**Keratin, type II cytoskeletal 8 (KRT8) in Homo sapiens (entries 1 to 249 of 1247)**

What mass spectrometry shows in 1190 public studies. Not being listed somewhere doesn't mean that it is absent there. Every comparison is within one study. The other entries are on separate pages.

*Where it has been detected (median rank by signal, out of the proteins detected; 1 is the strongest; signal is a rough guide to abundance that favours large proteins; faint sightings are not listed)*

* LS180 cells | no. 1 of 11000 (1 study)
* gastric cancer cell lines | no. 1 of 7500 (1 study)
* NCI-H1568 cells | no. 1 of 7200 (1 study)
* colon goblet cells | no. 1 of 6800 (1 study)
* enteroids | no. 1 of 6300 (1 study)
* GP2d cells | no. 1 of 6200 (1 study)
* intestinal epithelial cell monolayers | no. 1 of 5500 (1 study)
* Panc 10.05 cells | no. 1 of 5500 (1 study)
* MCF7 cells | no. 1 of 4000 (35 studies, middle half 1 to 3)
* AsPC-1 cells | no. 1 of 4000 (3 studies)
* HPAF-II cells | no. 1 of 3800 (2 studies)
* C3A cells | no. 1 of 3400 (1 study)
* OE19 cells | no. 1 of 3200 (1 study)
* ACH-3P cells | no. 1 of 2600 (1 study)
* PL45 cells | no. 1 of 2500 (1 study)
* MKN45 cells | no. 1 of 2400 (1 study)
* Capan-2 cells | no. 1 of 2400 (3 studies, 1 to 2)
* BT12 cells | no. 1 of 2400 (1 study)
* NUGC-4 cells | no. 1 of 2300 (1 study)
* pancreatic duct-like organoids | no. 2 of 5200 (2 studies, 1 to 2)
* MKN cells | no. 1 of 2200 (1 study)
* LS1034 cells | no. 2 of 7900 (1 study)
* T47D cells | no. 2 of 4300 (8 studies, middle half 1 to 2)
* iPSC-derived cardiac cells | no. 2 of 6800 (1 study)
* A549-hACE2 cells (Homo sapiens with Severe acute respiratory syndrome coronavirus 2) | no. 2 of 6700 (1 study)
* A549-hACE2 cells | no. 2 of 6700 (1 study)
* intestinal organoid monolayers (Homo sapiens with microbial community) | no. 2 of 6300 (1 study)
* gastric tumor tissue | no. 1 of 1500 (1 study)
* AGS cells | no. 2 of 5300 (3 studies, 2 to 5)
* liver microtissues | no. 1 of 1300 (1 study)
* Caco-2 cells (Homo sapiens with Severe acute respiratory syndrome coronavirus 2) | no. 2 of 4900 (3 studies, 1 to 3)
* ileal surface epithelium | no. 1 of 1100 (1 study)
* Huh7 cells (Homo sapiens with Severe acute respiratory syndrome coronavirus 2) | no. 2 of 4200 (1 study)
* SW480 and SW620 cells | no. 2 of 3700 (1 study)
* colon organoids | no. 2 of 3300 (3 studies)
* embryoid bodies | no. 3 of 7200 (1 study)
* pancreatic tumor epithelium | no. 2 of 3200 (1 study)
* KM12C cells | no. 3 of 6800 (1 study)
* H1944 cells | no. 2 of 2700 (1 study)
* KM12L4a cells | no. 3 of 5600 (1 study)
* HPAC cells | no. 2 of 2400 (3 studies, 1 to 2)
* SNU-C5 cells (Homo sapiens with Escherichia coli) | no. 4 of 9100 (1 study)
* NUGC cells | no. 2 of 2200 (1 study)
* CFPAC-1 cells | no. 2 of 2200 (2 studies)
* SW1463 cells | no. 4 of 8600 (1 study)
* 1411H cells | no. 2 of 2100 (1 study)
* SNU-C5 cells | no. 4 of 8000 (1 study)
* H441 cells | no. 4 of 7600 (3 studies, 1 to 9)
* HCC1937 cells | no. 3 of 4100 (1 study)
* KM12 cells | no. 4 of 5500 (2 studies, 3 to 4)
* prostate cancer organoids | no. 4 of 7100 (1 study)
* metastatic pancreatic ductal adenocarcinoma tumor | no. 4 of 7000 (1 study)
* liver spheroids | no. 4 of 5900 (1 study)
* MSTO-211H spheroids | no. 1 of 360 (1 study)
* HSC-6 cells | no. 3 of 3200 (1 study)
* H226 cells | no. 3 of 3100 (1 study)
* A549 cells (Homo sapiens with Influenza A virus) | no. 4 of 7100 (4 studies, 1 to 8)
* NCM460 cells | no. 2 of 1300 (1 study)
* 3D intestinal model (Homo sapiens with Entamoeba histolytica) | no. 2 of 1200 (1 study)
* embryo | no. 2 of 1200 (1 study)
* MCF7 and T47D cells | no. 5 of 7400 (1 study)
* transplanted colon organoids | no. 4 of 4700 (1 study)
* Huh7 cells | no. 5 of 7200 (9 studies, middle half 2 to 8)
* A549 cells (Homo sapiens with Severe acute respiratory syndrome coronavirus 2) | no. 4 of 4500 (3 studies, 2 to 12)
* jejunal enteroids | no. 5 of 6700 (1 study)
* 3D intestinal model | no. 2 of 1100 (1 study)
* nasal epithelium ALI culture | no. 4 of 4300 (1 study)
* SW620 cells | no. 5 of 6500 (3 studies, 2 to 9)
* SUIT-2 cells | no. 3 of 2300 (2 studies)
* BeWo b30 cells | no. 4 of 4000 (1 study)
* ascending colon | no. 3 of 2300 (1 study)
* A549 cells | no. 5 of 6200 (28 studies, middle half 3 to 10)
* HT-29 cells | no. 6 of 7100 (6 studies, 1 to 42)
* EGI-1 cells | no. 5 of 5800 (1 study)
* A549-ACE2 cells (Homo sapiens with Severe acute respiratory syndrome coronavirus 2) | no. 5 of 5700 (3 studies, 3 to 36)
* SK-BR-3 cells | no. 5 of 5600 (3 studies, 1 to 19)
* ileum | no. 4 of 3500 (1 study)
* honeycomb cyst airway | no. 4 of 3500 (1 study)
* iPSC-derived podocytes | no. 4 of 3400 (1 study)
* SW48 cells | no. 4 of 3400 (1 study)
* RERF-LC-KJ cells | no. 4 of 3300 (1 study)
* KM12SM cells | no. 6 of 6700 (1 study)
* DLD-1 cells | no. 5 of 4600 (7 studies, 1 to 21)
* RCC4 cells | no. 6 of 6300 (1 study)
* BPH1 cells | no. 3 of 1600 (1 study)
* nasal epithelium ALI culture (Homo sapiens with Severe acute respiratory syndrome coronavirus 2) | no. 5 of 4300 (1 study)
* exocrine pancreas parenchyma | no. 6 of 5900 (1 study)
* induced hepatocytes | no. 6 of 5900 (1 study)
* low-grade serous ovarian carcinoma cell lines | no. 6 of 5500 (1 study)
* PNT1A cells | no. 6 of 5300 (1 study)
* hESC-derived organoids | no. 7 of 7200 (1 study)
* placenta barrier model | no. 7 of 7000 (1 study)
* SW480 cells | no. 7 of 6900 (5 studies, 2 to 34)
* PSN1 cells | no. 8 of 8900 (1 study)
* patient-derived tumoroids | no. 7 of 6600 (1 study)
* maternal-fetal contact region | no. 3 of 1200 (1 study)
* A549 cells (Homo sapiens with Simian adenovirus Y25 with Severe acute respiratory syndrome coronavirus 2) | no. 7 of 6400 (1 study)
* jejunal enterocytes | no. 7 of 6200 (1 study)
* MDA-MB-468 cells | no. 7 of 6200 (4 studies, 3 to 15)
* PANC-1 cells | no. 6 of 3800 (10 studies, middle half 4 to 8)
* trophoblast stem cells | no. 6 of 5200 (2 studies, 4 to 9)
* luminal progenitor cells | no. 7 of 5800 (1 study)
* Calu-3 cells (Homo sapiens with Severe acute respiratory syndrome coronavirus 2) | no. 7 of 5800 (2 studies, 2 to 12)
* LS174T cells | no. 6 of 4700 (2 studies, 5 to 8)
* BT-20 cells | no. 6 of 4000 (1 study)
* liver metastasis | no. 8 of 7000 (1 study)
* jejunal mucosa | no. 8 of 6400 (1 study)
* MIA PaCa-2 cells | no. 7 of 4900 (11 studies, middle half 6 to 16)
* small intestine epithelium | no. 3 of 890 (1 study)
* VL-17A cells | no. 8 of 6100 (1 study)
* pancreatic β-like cell spheroids | no. 5 of 2400 (1 study)
* ABC-1 cells | no. 6 of 3300 (1 study)
* A549-ACE2 cells | no. 8 of 5700 (3 studies, 2 to 49)
* trophectoderm stem cells | no. 6 of 3000 (1 study)
* HCT116 cells | no. 8 of 5300 (27 studies, middle half 4 to 16)
* MCF7-TR cells | no. 4 of 1300 (1 study)
* NCI-H1975 cells | no. 8 of 5500 (2 studies, 3 to 14)
* small airway | no. 6 of 2600 (1 study)
* colorectal cancer organoids | no. 8 of 4600 (4 studies, 1 to 54)
* A549-ACE2 cells (Homo sapiens with Severe acute respiratory syndrome-related coronavirus) | no. 9 of 5700 (1 study)
* cultured cancer cells | no. 11 of 8300 (1 study)
* A1847 cells | no. 8 of 4400 (1 study)
* cancer cell lines | no. 10 of 6600 (1 study)
* exocrine pancreas | no. 10 of 5800 (2 studies, 6 to 13)
* kidney tubules | no. 9 of 5000 (1 study)
* terminal ileum | no. 5 of 1500 (1 study)
* OVCAR-3 cells | no. 11 of 7300 (3 studies, 3 to 16)
* intestinal organoids | no. 4 of 1200 (2 studies, 2 to 7)
* colon mucosa | no. 8 of 3700 (4 studies, 6 to 13)
* EBC-1 cells | no. 11 of 7100 (1 study)
* stem cell-derived islets | no. 9 of 4700 (1 study)
* A549 cells (Homo sapiens with Influenza B virus) | no. 10 of 5300 (1 study)
* air-liquid interface bronchial epithelial cultures (Homo sapiens with Rhinovirus C) | no. 6 of 1900 (1 study)
* colorectal adenoma | no. 10 of 5200 (2 studies)
* epithelium overlying fibroblastic foci | no. 7 of 2500 (1 study)
* ovarian tumor | no. 12 of 7300 (3 studies, 7 to 61)
* KURAMOCHI cells | no. 10 of 5100 (1 study)
* placental villi (Homo sapiens with Zika virus) | no. 8 of 3200 (1 study)
* HUVEC-CS cells | no. 11 of 5900 (1 study)
* SW1990 cells | no. 12 of 7000 (1 study)
* pancreatic neuroendocrine neoplasm | no. 12 of 7000 (1 study)
* Ishikawa cells | no. 9 of 3900 (1 study)
* SK-HEP-1 cells | no. 9 of 3600 (1 study)
* BT-474 cells | no. 12 of 5800 (4 studies, 3 to 25)
* distal colon | no. 6 of 1600 (1 study)
* proximal colon | no. 6 of 1600 (1 study)
* mammary epithelial and breast cancer cell lines | no. 10 of 4300 (1 study)
* intrahepatic cholangiocarcinoma cell lines | no. 8 of 2700 (1 study)
* lung adenocarcinoma cells | no. 12 of 5600 (3 studies, 1 to 65)
* lentoid bodies | no. 16 of 8700 (1 study)
* Caco-2 cells | no. 10 of 3600 (6 studies, 1 to 45)
* placental villi | no. 10 of 3200 (1 study)
* chorionic villi | no. 6 of 1100 (2 studies, 1 to 11)
* hepatocytes | no. 10 of 3400 (6 studies, 10 to 82)
* H4 neuroglioma cells | no. 11 of 3500 (1 study)
* SKOV3-IP1 cells | no. 15 of 6300 (1 study)
* rectal cancer | no. 12 of 4000 (1 study)
* chorionic villus | no. 5 of 680 (1 study)
* HepG2 cells | no. 15 of 5700 (20 studies, middle half 7 to 27)
* tumor | no. 16 of 6200 (1 study)
* cytotrophoblast progenitor cells | no. 11 of 2900 (1 study)
* N/TERT-1 keratinocytes | no. 17 of 6900 (1 study)
* lung airway cells | no. 8 of 1500 (1 study)
* EA.hy926 cells | no. 18 of 7900 (2 studies, 10 to 27)
* pancreas | no. 12 of 3600 (6 studies, 5 to 15)
* urothelial tumoroids | no. 13 of 3800 (1 study)
* ovarian carcinoma | no. 14 of 4400 (1 study)
* alveolar type 2 epithelial cells | no. 11 of 2600 (1 study)
* colon | no. 11 of 2500 (10 studies, middle half 6 to 17)
* iPSC-derived endothelial cells | no. 18 of 6700 (1 study)
* DU145 cells | no. 18 of 6200 (2 studies, 11 to 24)
* placenta | no. 9 of 1600 (3 studies, 7 to 110)
* urothelial tumor cells | no. 14 of 3700 (1 study)
* colon cancer cells | no. 18 of 6100 (1 study)
* H1688 cells | no. 11 of 2200 (1 study)
* trophectoderm-like cells | no. 22 of 8600 (1 study)
* amnion | no. 11 of 2100 (1 study)
* SiHa cells (Homo sapiens with Human papillomavirus type 16) | no. 15 of 3900 (1 study)
* metastatic tumor | no. 11 of 2100 (1 study)
* NIH:OVCAR-3 cells | no. 17 of 4900 (1 study)
* endometrial organoids | no. 8 of 1100 (1 study)
* OE33 cells | no. 17 of 4600 (2 studies, 3 to 31)
* A549 cells (Homo sapiens with Human adenovirus C serotype 5) | no. 19 of 5600 (1 study)
* H1975 cells | no. 14 of 3000 (1 study)
* JHOC-5 cells | no. 22 of 6900 (2 studies, 13 to 30)
* nasal mucosa | no. 13 of 2400 (2 studies, 9 to 17)
* colorectal tumor | no. 17 of 4000 (5 studies, 9 to 28)
* H292 cells | no. 11 of 1700 (1 study)
* Merkel cell carcinoma xenograft tumor (Homo sapiens with Mus musculus) | no. 28 of 11000 (1 study)
* duodenum | no. 10 of 1300 (2 studies, 9 to 11)
* breast tumor | no. 16 of 3100 (8 studies, middle half 6 to 20)
* 2102Ep cells | no. 16 of 3200 (1 study)
* pancreatic tumor | no. 15 of 2600 (3 studies, 3 to 19)
* cholangiocytes | no. 26 of 7500 (1 study)
* choroid plexus organoids | no. 24 of 6300 (1 study)
* HepaRG cells | no. 14 of 2100 (2 studies, 2 to 26)
* gastric tumor stroma | no. 12 of 1500 (1 study)
* lung tumor | no. 21 of 4700 (5 studies, 7 to 73)
* iPSC-derived cardiomyocytes | no. 21 of 4600 (8 studies, middle half 14 to 56)
* MFM223 and MDA-MB-231 cells | no. 26 of 6900 (1 study)
* bile duct | no. 16 of 2800 (2 studies, 10 to 23)
* HaCaT cells | no. 14 of 2000 (8 studies, middle half 9 to 23)
* A431/CCKBR cells | no. 19 of 3500 (1 study)
* cervical squamous cell carcinoma cells | no. 26 of 6300 (1 study)
* T24 cells | no. 22 of 4400 (4 studies, 9 to 31)
* gastric tumor tissue immune cells | no. 14 of 1600 (1 study)
* Hs 766T cells | no. 17 of 2400 (2 studies, 14 to 20)
* SCC13 cells | no. 23 of 4400 (1 study)
* podocytes | no. 18 of 2700 (2 studies, 15 to 21)
* pancreatic cancer cells | no. 30 of 7000 (2 studies, 12 to 47)
* BxPC-3 cells | no. 14 of 1300 (2 studies, 4 to 23)
* RT-112 cells | no. 19 of 2600 (2 studies, 17 to 21)
* LNCaP AI cells | no. 31 of 6700 (1 study)
* NT2 cells | no. 30 of 6100 (2 studies, 22 to 37)
* NCI-H23 cells | no. 28 of 5400 (2 studies, 27 to 29)
* stem cell-derived cardiomyocyte aggregates | no. 24 of 4000 (1 study)
* stratum corneum | no. 23 of 3500 (1 study)
* hepatocyte spheroids | no. 23 of 3200 (3 studies, 15 to 26)
* SUIT-2.028 cells | no. 17 of 1700 (1 study)
* NCI-H1650 cells | no. 24 of 3300 (1 study)
* bronchial epithelial cells (Homo sapiens with Severe acute respiratory syndrome coronavirus 2) | no. 31 of 5400 (1 study)
* iPSC-derived cardioids | no. 29 of 4600 (1 study)
* pancreatic islets | no. 26 of 3600 (3 studies, 6 to 38)
* ERα-CALUX cells | no. 30 of 4700 (1 study)
* prostate tumor xenograft | no. 17 of 1500 (1 study)
* A-498 cells | no. 38 of 7400 (1 study)
* SiHa cells | no. 17 of 1400 (1 study)
* HPDE cells | no. 23 of 2500 (1 study)
* iPSC-derived myoblasts | no. 35 of 5700 (1 study)
* olfactory mucosa | no. 28 of 3300 (1 study)
* kidney tubulointerstitium | no. 40 of 6800 (1 study)
* breast cell lines | no. 24 of 2300 (1 study)
* BE(2)-C cells | no. 43 of 7400 (1 study)
* Huh1 cells | no. 38 of 5900 (2 studies, 7 to 70)
* thyroid gland | no. 32 of 4000 (3 studies, 24 to 36)
* RMG-1 cells | no. 26 of 2500 (1 study)
* 22Rv1 cells | no. 37 of 5100 (9 studies, middle half 19 to 120)
* RPTEC/TERT1 cells | no. 28 of 2700 (1 study)
* VCaP cells | no. 43 of 6300 (2 studies, 18 to 68)
* bronchial epithelial cells (Homo sapiens with Severe acute respiratory syndrome-related coronavirus) | no. 40 of 5400 (1 study)
* CaOV3 cells | no. 40 of 5000 (1 study)
* craniopharyngioma | no. 34 of 3600 (1 study)
* Mast97 cells | no. 53 of 8700 (1 study)
* lymphoma cell lines | no. 55 of 9100 (1 study)
* hTERT RPE-1 cells | no. 50 of 7100 (3 studies, 33 to 180)
* Huh-7 Lunet cells | no. 31 of 2700 (1 study)
* primary hepatocytes | no. 44 of 5400 (2 studies, 32 to 57)
* HepAD38 cells | no. 41 of 4400 (1 study)
* duodenal organoid cells | no. 3 of 23 (1 study)